Saccharomyces cerevisiae YCK2 (Casein kinase I homolog 2)

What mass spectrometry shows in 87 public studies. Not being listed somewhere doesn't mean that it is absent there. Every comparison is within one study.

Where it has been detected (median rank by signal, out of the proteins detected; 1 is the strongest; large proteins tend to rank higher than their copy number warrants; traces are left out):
- cultured cells | rank 1200 of 3200 (74 studies, middle half 910 to 1400)
- colonies | rank 1100 of 2500 (1 study)
- meiotic cells | rank 1300 of 2600 (1 study)

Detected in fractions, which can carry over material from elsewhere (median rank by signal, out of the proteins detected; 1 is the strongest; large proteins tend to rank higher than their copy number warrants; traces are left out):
- cultured cells, ER membranes, Elo3 immunoisolation | rank 220 of 2100 (1 study)
- cultured cells, carbonate-washed membranes | rank 360 of 2900 (1 study)
- cultured cells, 1,000 g pellet | rank 480 of 3900 (1 study)
- cultured cells, 12,000 g pellet | rank 480 of 3600 (1 study)
- cultured cells, insoluble fraction | rank 440 of 3000 (2 studies, 330 to 550)
- cultured cells, 6,000 g pellet | rank 510 of 4000 (1 study)
- cultured cells, 3,000 g pellet | rank 510 of 3900 (1 study)
- cultured cells, crude membranes | rank 580 of 3500 (1 study)
- cultured cells, vacuolar membrane | rank 590 of 2600 (1 study)
- cultured cells, ER membranes, Rtn1 immunoisolation | rank 470 of 1600 (1 study)
- cultured cells, vacuoles | rank 580 of 2100 (1 study)
- cultured cells, 24,000 g pellet | rank 820 of 3400 (1 study)
- cultured cells, nucleus | rank 820 of 3400 (1 study)
- cultured cells, chromatin | rank 970 of 4300 (2 studies, 720 to 1200)
- cultured cells, mitochondria | rank 840 of 3000 (3 studies, 520 to 1200)

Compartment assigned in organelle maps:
- cytosol (UniProt gives cell membrane) | yeast cells

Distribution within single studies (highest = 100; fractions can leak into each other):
- fractions of cultured cells: ER membranes, Rtn1 immunoisolation 100, carbonate-washed membranes 85, crude membranes 56, whole 25
- fractions of cultured cells: 3,000 g pellet 100, 1,000 g pellet 98, 6,000 g pellet 86, 12,000 g pellet 69, down to cytosol 3

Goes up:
- 10 h vs 0 h in sporulation medium [diploid SK1 budding yeast cells]: 2.6× (n=3)

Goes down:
- ndt80 deletion vs wild type, both at 10 h in sporulation medium [diploid SK1 budding yeast cells]: 2.3× (n=3)

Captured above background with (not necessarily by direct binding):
- Xrn1-TAP eluate vs total cell extract, post-diauxic shift [Xrn1-TAP affinity purifications from Saccharomyces cerevisiae (BY4741 background) vs total cell extracts of Saccharomyces cerevisiae Xrn1-TAP strain (BY4741 background)]: quantified only in Xrn1-TAP eluate (n=3)

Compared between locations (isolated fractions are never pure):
- pellet vs supernatant fraction, unstressed [high-speed sedimentation fractions of cross-linked lysate of Saccharomyces cerevisiae cells expressing Myc-tagged Tpk3]: 3.9× higher (n=3)
- Elo3-isolated ER membranes vs whole cell lysate [Saccharomyces cerevisiae cells expressing Elo3 bait grown in SCD complete medium]: 5.2× higher (n=3)
- Rtn1-isolated ER membranes vs whole cell lysate [Saccharomyces cerevisiae cells expressing Rtn1 bait grown in SCD complete medium]: 5.3× higher (n=3)

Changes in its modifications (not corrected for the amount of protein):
- S13 phosphorylation (P23292): nitrogen starvation vs exponential growth, wild type [Saccharomyces cerevisiae wild-type cells grown in synthetic dextrose complete medium]: 3.2× higher (n=6)
- S455 phosphorylation (P23292): 8 days of starvation vs exponential growth, both untreated [Saccharomyces cerevisiae cells grown in SD medium]: 2× higher (n=3)
- S455 phosphorylation (P23292): starvation vs exponential growth [Saccharomyces cerevisiae BY4741 cells]: 1.8× higher (n=2)
- S6 phosphorylation (P23292): nitrogen starvation vs exponential growth, wild type [Saccharomyces cerevisiae wild-type cells grown in synthetic dextrose complete medium]: 2.3× higher (n=6)
- S69 phosphorylation (P23292): 8 days of starvation vs exponential growth, both untreated [Saccharomyces cerevisiae cells grown in SD medium]: 4.4× higher (n=3)
- S69 phosphorylation (P23292): heat shock vs exponential growth, both untreated [Saccharomyces cerevisiae cells grown in SD medium]: 16× higher (n=3)
- S69 phosphorylation (P23292): starvation vs exponential growth [Saccharomyces cerevisiae BY4741 cells]: 2.1× higher (n=2)
- T70 phosphorylation (P23292): 8 days of starvation vs exponential growth, both untreated [Saccharomyces cerevisiae cells grown in SD medium]: 1.6× higher (n=3)